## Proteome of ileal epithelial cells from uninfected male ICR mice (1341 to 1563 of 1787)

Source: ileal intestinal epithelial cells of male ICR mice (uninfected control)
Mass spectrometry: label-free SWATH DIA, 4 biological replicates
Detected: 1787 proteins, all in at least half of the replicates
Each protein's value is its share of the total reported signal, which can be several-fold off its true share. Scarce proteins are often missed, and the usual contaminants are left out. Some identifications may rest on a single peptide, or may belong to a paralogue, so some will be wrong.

Sorting nexin-5 (Snx5): 27 ppm; Epoxide hydrolase 1 (Ephx1): 27 ppm; Chloride intracellular channel protein 5 (Clic5): 27 ppm; Protein phosphatase 1B (Ppm1b): 27 ppm; Oligoribonuclease, mitochondrial (Rexo2): 27 ppm; Cytochrome c oxidase assembly factor 7 (Coa7): 27 ppm; Bcl-2-like protein 15 (Bcl2l15): 27 ppm; Mitochondrial proton/calcium exchanger protein (Letm1): 26 ppm; Septin-2 (Septin2): 26 ppm; Transportin-1 (Tnpo1): 26 ppm; Presequence protease, mitochondrial (Pitrm1): 26 ppm; Protein DEK (Dek): 26 ppm.
Glutaredoxin-3 (Glrx3): 26 ppm; Growth factor receptor-bound protein 2 (Grb2): 26 ppm; Nucleoprotein TPR (Tpr): 25 ppm; Isocitrate dehydrogenase [NAD] subunit gamma 1, mitochondrial (Idh3g): 25 ppm; Alpha-mannosidase 2C1 (Man2c1): 25 ppm; Trafficking protein particle complex subunit 3 (Trappc3): 25 ppm; Rho-related GTP-binding protein RhoG (Rhog): 25 ppm; cAMP-dependent protein kinase catalytic subunit beta (Prkacb): 25 ppm; Dehydrogenase/reductase SDR family member 1 (Dhrs1): 25 ppm; Cytochrome c oxidase subunit 7C, mitochondrial (Cox7c): 25 ppm; Protein S100-A9 (S100a9): 25 ppm; Apoptosis regulator BAX (Bax): 25 ppm.
AP-3 complex subunit beta-1 (Ap3b1): 24 ppm; Alkyldihydroxyacetonephosphate synthase, peroxisomal (Agps): 24 ppm; Echinoderm microtubule-associated protein-like 4 (Eml4): 24 ppm; Sulfotransferase 1 family member D1 (Sult1d1): 24 ppm; Cytosolic acyl coenzyme A thioester hydrolase (Acot7): 24 ppm; Tropomyosin beta chain (Tpm2): 24 ppm; Monocarboxylate transporter 1 (Slc16a1): 24 ppm; Ras-related protein Rab-8A (Rab8a): 24 ppm; Protein mago nashi homolog 2 (Magohb): 24 ppm; Small ribosomal subunit protein eS10 (Rps10): 24 ppm; Elongation factor 1-delta (Eef1d): 24 ppm; Transcription elongation factor A protein 1 (Tcea1): 23 ppm.
Epidermal growth factor receptor kinase substrate 8-like protein 2 (Eps8l2): 23 ppm; Inosine triphosphate pyrophosphatase (Itpa): 23 ppm; Neural cell adhesion molecule L1 (L1cam): 23 ppm; Putative hydrolase DDAH2 (Ddah2): 23 ppm; Aldose reductase-related protein 2 (Akr1b8): 23 ppm; ER membrane protein complex subunit 2 (Emc2): 23 ppm; Hsp70-binding protein 1 (Hspbp1): 23 ppm; ADP-ribosylation factor 6 (Arf6): 23 ppm; SUMO-activating enzyme subunit 2 (Uba2): 23 ppm; Catenin delta-1 (Ctnnd1): 23 ppm; Ribulose-phosphate 3-epimerase (Rpe): 23 ppm; Proto-oncogene tyrosine-protein kinase Src (Src): 23 ppm.
Ig gamma-1 chain C region, membrane-bound form (Ighg1): 23 ppm; Desmoglein-2 (Dsg2): 23 ppm; Tubulin polymerization-promoting protein family member 3 (Tppp3): 23 ppm; Peroxiredoxin-like 2A (Prxl2a): 22 ppm; Complement component receptor 1-like protein (Cr1l): 22 ppm; Large ribosomal subunit protein uL2m (Mrpl2): 22 ppm; Ras-related protein Rab-8B (Rab8b): 22 ppm; Monoglyceride lipase (Mgll): 22 ppm; Bisphosphoglycerate mutase (Bpgm): 22 ppm; IST1 homolog (Ist1): 22 ppm; Retinal dehydrogenase 2 (Aldh1a2): 22 ppm; Serine/threonine-protein phosphatase 6 catalytic subunit (Ppp6c): 22 ppm.
Ubiquitin-conjugating enzyme E2 variant 1 (Ube2v1): 22 ppm; Ubiquitin carboxyl-terminal hydrolase 5 (Usp5): 22 ppm; Regulation of nuclear pre-mRNA domain-containing protein 1B (Rprd1b): 22 ppm; Tyrosine-protein kinase CSK (Csk): 21 ppm; Cytochrome P450 4B1 (Cyp4b1): 21 ppm; AP-1 complex subunit beta-1 (Ap1b1): 21 ppm; NADH dehydrogenase [ubiquinone] 1 subunit C2 (Ndufc2): 21 ppm; CYFIP-related Rac1 interactor B (Cyrib): 21 ppm; Ectonucleoside triphosphate diphosphohydrolase 2 (Entpd2): 21 ppm; UDP-glucose 4-epimerase (Gale): 21 ppm; Phosphoribosyl pyrophosphate synthase-associated protein 1 (Prpsap1): 21 ppm; Serine/threonine-protein kinase OSR1 (Oxsr1): 21 ppm.
Neural cell adhesion molecule 1 (Ncam1): 21 ppm; Protein FAM162A (Fam162a): 21 ppm; RuvB-like 2 (Ruvbl2): 21 ppm; Transmembrane protein 205 (Tmem205): 21 ppm; Calcium load-activated calcium channel (Tmco1): 21 ppm; Tropomodulin-3 (Tmod3): 21 ppm; Alpha-defensin 17 (Defa17): 20 ppm; 26S proteasome non-ATPase regulatory subunit 5 (Psmd5): 20 ppm; Ig kappa chain V-II region 2S1.3 (P01629): 20 ppm; Tubulin-specific chaperone D (Tbcd): 20 ppm; Caveolae-associated protein 2 (Cavin2): 20 ppm; Tropomyosin alpha-1 chain (Tpm1): 20 ppm.
C-C motif chemokine 6 (Ccl6): 20 ppm; 6-pyruvoyl tetrahydrobiopterin synthase (Pts): 20 ppm; Elongation factor G, mitochondrial (Gfm1): 20 ppm; Glutathione S-transferase theta-3 (Gstt3): 20 ppm; Glycylpeptide N-tetradecanoyltransferase 1 (Nmt1): 20 ppm; Putative protein-lysine deacylase ABHD14B (Abhd14b): 20 ppm; EH domain-containing protein 1 (Ehd1): 20 ppm; Ras-related protein Rab-1B (Rab1b): 20 ppm; Signal recognition particle 9 kDa protein (Srp9): 20 ppm; Lysosomal protective protein (Ctsa): 20 ppm; Immunoglobulin J chain (Jchain): 19 ppm; Ragulator complex protein LAMTOR3 (Lamtor3): 19 ppm.
Charged multivesicular body protein 4b (Chmp4b): 19 ppm; Arfaptin-1 (Arfip1): 19 ppm; ADP-ribosylation factor-like protein 1 (Arl1): 19 ppm; Dynamin-2 (Dnm2): 19 ppm; Large ribosomal subunit protein eL38 (Rpl38): 19 ppm; 1-phosphatidylinositol 4,5-bisphosphate phosphodiesterase delta-1 (Plcd1): 19 ppm; Aromatic-L-amino-acid decarboxylase (Ddc): 19 ppm; Eukaryotic translation initiation factor 4H (Eif4h): 19 ppm; Dynamin-1-like protein (Dnm1l): 19 ppm; Haptoglobin (Hp): 19 ppm; Tumor susceptibility gene 101 protein (Tsg101): 19 ppm; Cytoskeleton-associated protein 4 (Ckap4): 19 ppm.
Ribonucleoside-diphosphate reductase large subunit (Rrm1): 19 ppm; Eosinophil cationic protein 2 (Ear2): 19 ppm; Galactokinase (Galk1): 19 ppm; Ran GTPase-activating protein 1 (Rangap1): 19 ppm; Hydroxymethylglutaryl-CoA lyase, mitochondrial (Hmgcl): 19 ppm; Bifunctional phosphoribosylaminoimidazole carboxylase/phosphoribosylaminoimidazole succinocarboxamide synthetase (Paics): 18 ppm; Prothymosin alpha (Ptma): 18 ppm; Glutamate--cysteine ligase regulatory subunit (Gclm): 18 ppm; NAD(P) transhydrogenase, mitochondrial (Nnt): 18 ppm; Thioredoxin-like protein 1 (Txnl1): 18 ppm; Guanine nucleotide-binding protein G(I)/G(S)/G(T) subunit beta-2 (Gnb2): 18 ppm; Stalled ribosome sensor GCN1 (Gcn1): 18 ppm.
PRA1 family protein 3 (Arl6ip5): 18 ppm; 5'-3' exoribonuclease 2 (Xrn2): 18 ppm; Leukocyte surface antigen CD47 (Cd47): 18 ppm; Sarcolemmal membrane-associated protein (Slmap): 18 ppm; Guanine nucleotide-binding protein G(i) subunit alpha-3 (Gnai3): 18 ppm; Serine/threonine-protein phosphatase 2A 55 kDa regulatory subunit B alpha isoform (Ppp2r2a): 18 ppm; Serine hydrolase BPHL (Bphl): 17 ppm; Protein mono-ADP-ribosyltransferase PARP4 (Parp4): 17 ppm; CD81 antigen (Cd81): 17 ppm; Tight junction protein 2 (Tjp2): 17 ppm; Hematopoietic progenitor cell antigen CD34 (Cd34): 17 ppm; Adenosine 5'-monophosphoramidase HINT1 (Hint1): 17 ppm.
Cell division cycle 5-like protein (Cdc5l): 17 ppm; Gasdermin-C2 (Gsdmc2): 17 ppm; Glutamate--cysteine ligase catalytic subunit (Gclc): 17 ppm; Methionine adenosyltransferase 2 subunit beta (Mat2b): 16 ppm; Ras-related protein Rab-5A (Rab5a): 16 ppm; Prenylcysteine oxidase 1 (Pcyox1): 16 ppm; Rho-related GTP-binding protein RhoC (Rhoc): 16 ppm; U6 snRNA-associated Sm-like protein LSm8 (Lsm8): 16 ppm; RNA-binding protein EWS (Ewsr1): 16 ppm; Dipeptidyl peptidase 2 (Dpp7): 16 ppm; Laminin subunit alpha-4 (Lama4): 16 ppm; Mast cell protease-like protein (Mcptl): 16 ppm.
Ubiquitin thioesterase OTUB1 (Otub1): 16 ppm; Methionine--tRNA ligase, cytoplasmic (Mars1): 16 ppm; Histone-binding protein RBBP4 (Rbbp4): 16 ppm; NADH-ubiquinone oxidoreductase chain 5 (Mtnd5): 16 ppm; Sulfotransferase 1B1 (Sult1b1): 16 ppm; Large ribosomal subunit protein mL38 (Mrpl38): 16 ppm; RNA-binding protein 14 (Rbm14): 16 ppm; Tight junction protein 1 (Tjp1): 16 ppm; NIF3-like protein 1 (Nif3l1): 16 ppm; Tyrosine-protein phosphatase non-receptor type 6 (Ptpn6): 16 ppm; Nuclear mitotic apparatus protein 1 (Numa1): 16 ppm; Active breakpoint cluster region-related protein (Abr): 16 ppm.
Immunoglobulin heavy constant gamma 2B (Ighg2b): 16 ppm; Lysosomal alpha-mannosidase (Man2b1): 15 ppm; Spliceosome RNA helicase Ddx39b (Ddx39b): 15 ppm; Small integral membrane protein 24 (Smim24): 15 ppm; Integrin alpha-2 (Itga2): 15 ppm; Nuclear protein localization protein 4 homolog (Nploc4): 15 ppm; 26S proteasome regulatory subunit 4 (Psmc1): 15 ppm; Lipoamide acyltransferase component of branched-chain alpha-keto acid dehydrogenase complex, mitochondrial (Dbt): 15 ppm; Protein Niban 2 (Niban2): 15 ppm; Receptor expression-enhancing protein 5 (Reep5): 15 ppm; CD44 antigen (Cd44): 15 ppm; PDZ and LIM domain protein 1 (Pdlim1): 14 ppm.
Ras-related protein Rab-10 (Rab10): 14 ppm; Mitochondrial import receptor subunit TOM34 (Tomm34): 14 ppm; Ataxin-2-like protein (Atxn2l): 14 ppm; Histone-binding protein RBBP7 (Rbbp7): 14 ppm; Inorganic pyrophosphatase 2, mitochondrial (Ppa2): 14 ppm; Neutrophil cytosol factor 1 (Ncf1): 14 ppm; Carboxypeptidase D (Cpd): 14 ppm; Ectonucleotide pyrophosphatase/phosphodiesterase family member 3 (Enpp3): 14 ppm; Cofilin-2 (Cfl2): 14 ppm; NADH dehydrogenase [ubiquinone] 1 alpha subcomplex subunit 2 (Ndufa2): 14 ppm; Peroxisomal coenzyme A diphosphatase NUDT7 (Nudt7): 14 ppm; Selenoprotein F (Selenof): 14 ppm.
Intercellular adhesion molecule 1 (Icam1): 14 ppm; Acylphosphatase-1 (Acyp1): 14 ppm; Cytochrome P450 2D26 (Cyp2d26): 14 ppm; Protein canopy homolog 2 (Cnpy2): 14 ppm; Peptidyl-prolyl cis-trans isomerase F, mitochondrial (Ppif): 14 ppm; Bifunctional polynucleotide phosphatase/kinase (Pnkp): 14 ppm; Galectin-related protein (Lgalsl): 13 ppm; Vacuolar protein sorting-associated protein 26B (Vps26b): 13 ppm; Chromobox protein homolog 3 (Cbx3): 13 ppm; Ubiquitin-fold modifier 1 (Ufm1): 13 ppm; Ras-related protein Rab-35 (Rab35): 13 ppm; Alpha-aminoadipic semialdehyde dehydrogenase (Aldh7a1): 13 ppm.
Tax1-binding protein 3 (Tax1bp3): 13 ppm; Proliferating cell nuclear antigen (Pcna): 13 ppm; Lysosome membrane protein 2 (Scarb2): 13 ppm; Ig kappa chain V-IV region S107B (P01680): 13 ppm; NSFL1 cofactor p47 (Nsfl1c): 13 ppm; Prostaglandin reductase-3 (Ptgr3): 13 ppm; Transmembrane 9 superfamily member 4 (Tm9sf4): 13 ppm; Actin, alpha cardiac muscle 1 (Actc1): 13 ppm; Plasminogen (Plg): 13 ppm; Regulator of microtubule dynamics protein 1 (Rmdn1): 13 ppm; Guanylate-binding protein 1 (Gbp1): 13 ppm; Huntingtin-interacting protein 1-related protein (Hip1r): 13 ppm.
Importin-9 (Ipo9): 13 ppm; Vitamin K epoxide reductase complex subunit 1 (Vkorc1): 13 ppm; NADH dehydrogenase [ubiquinone] iron-sulfur protein 8, mitochondrial (Ndufs8): 13 ppm; Transcription elongation factor SPT5 (Supt5h): 12 ppm; Glycogen synthase kinase-3 beta (Gsk3b): 12 ppm; Signal recognition particle receptor subunit beta (Srprb): 12 ppm; Translocation protein SEC62 (Sec62): 12 ppm; Prefoldin subunit 5 (Pfdn5): 12 ppm; Ubiquitin-like modifier-activating enzyme 5 (Uba5): 12 ppm; Developmentally-regulated GTP-binding protein 1 (Drg1): 12 ppm; Protein archease (Zbtb8os): 12 ppm; Fatty-acid amide hydrolase 1 (Faah): 12 ppm.
Nuclear autoantigenic sperm protein (Nasp): 12 ppm; Large ribosomal subunit protein uL23 (Rpl23a): 12 ppm; Spliceosome associated factor 3, U4/U6 recycling protein (Sart3): 12 ppm; Syntaxin-12 (Stx12): 11 ppm; NEDD8-activating enzyme E1 regulatory subunit (Nae1): 11 ppm; Sideroflexin-1 (Sfxn1): 11 ppm; Splicing factor U2AF 65 kDa subunit (U2af2): 11 ppm.